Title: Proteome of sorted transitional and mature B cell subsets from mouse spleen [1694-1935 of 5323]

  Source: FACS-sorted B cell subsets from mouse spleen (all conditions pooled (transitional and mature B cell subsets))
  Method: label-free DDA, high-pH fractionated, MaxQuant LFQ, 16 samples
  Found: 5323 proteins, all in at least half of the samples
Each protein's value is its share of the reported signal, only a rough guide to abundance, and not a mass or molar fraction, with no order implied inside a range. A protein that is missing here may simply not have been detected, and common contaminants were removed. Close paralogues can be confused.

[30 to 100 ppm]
Aak1; Abcf2; Abi3; Abracl; Acat2; Acox3; Acsl1; Acsl5; Adgre5; Adrm1; Aimp2; Akr1b10; Ankrd13a; Ap1g2; Ap2a2; Arfgap2; Arfgef1; Arhgap15; Arhgap27; Arhgap9; Arhgef18; Ash2l.
Asrgl1; Atad1; Atp5f1e; Atp5pf; Atp6v1e1; Babam2; Bacc1; Bag6; Birc6; Bod1l; Ccdc12; Ccdc47; Ccm2; Ccnk; Cd48; Cd79b; Cdipt; Cdk9; Chd8; Cirbp; Clasp2; Cnot9.
Cpox; Cryl1; Ctps1; Ctsa; Cwc22; Dbi; Dcun1d1; Ddx41; Decr1; Dera; Dhfr; Dhx38; Dnajb1; Dnajc2; Dpp4; Drg2; Ebf1/Ebf3; Eif2a; Elob; Eml2; Eml3; Epb41.
Exosc2; Exosc8; Exosc9; Fbxo22; Fcer2; Fip1l1; Flnb; Fxr1; Gapvd1; Gclc; Gfpt1; Gpkow; Gstm1; Gstt2; Gtf2f1; H2-DMa; Hbb-b1/Hbb-b2; Hdac2; Hmgcl; Hnrnph3; Hspa2; Ifi35.
Ints7; Irf5; Ist1; Iws1; Jak1; Jpt1; Kcnab2; Kdm1a; Kdm3b; Kgd4; Kpna1; Kras; Kynu; Larp1; Limd1; Lrrc7; Ly9; Map1s; Mapk14; Mcts1; Mdc1; Metap2.
Mettl3; Mfap1b/Mfap1a; Mif; Morf4l1; Mpp1; Myo5a; Nae1; Naxe; Ncapd2; Ndufa12; Ndufb7; Ndufs7; Necap2; Nedd9; Nek9; Nelfa; Nmi; Nop10; Nop16; Nudt16l1; Nudt5; Nup188.
Nvl; Ogfr; Osgep; Pacs1; Parn; Pbdc1; Pccb; Pcnt; Pdlim2; Pdxk; Pepd; Pfdn2; Pgm2l1; Pik3c3; Pik3cd; Pik3r1; Plin3; Pmpca; Pnpt1; Polr2g; Ppie; Ppil1.
Ppil2; Ppil4; Ppme1; Ppp2r5a; Ppp2r5d; Ppp4c; Ppp6c; Psat1; Psmd9; Ptprj; Ptrh2; Pus1; Qki; Rab3gap1; Rab3gap2; Ralgps2; Rer1; Rfc1; Rfc3; Rfc4; Rftn1; Ric8a.
Ripk3; Rnf40; Rpp30; Rps27l; Rps29; Rtn4; Samd9l; Scaf11; Scamp3; Scly; Sec23ip; Sepsecs; Sf3b4; Sgta; Sh3glb1; Shmt1; Sirt7; Slc44a2; Smarcd1; Smc4; Smc5; Smc6.
Sms; Spcs1; Srbd1; Ssbp1; Stim1; Stk17b; Stk26; Supt4h1b/Supt4h1a; Taf6; Taok3; Tbc1d10c; Terf2; Tes; Thoc5; Thumpd3; Tiprl; Tm9sf3; Tmed7; Toe1; Tra2a; Trim33; Trir.
Trmt2a; Tsr1; Tubg1/Tubg2; Ubr5; Ubxn1; Ubxn7; Utp15; Vbp1; Virma; Vps16; Vps25; Vps35l; Vps36; Vps39; Vwa5a; Washc5; Wdr3; Wdr36; Zcchc8; Zmynd8; Znf326; Zranb2.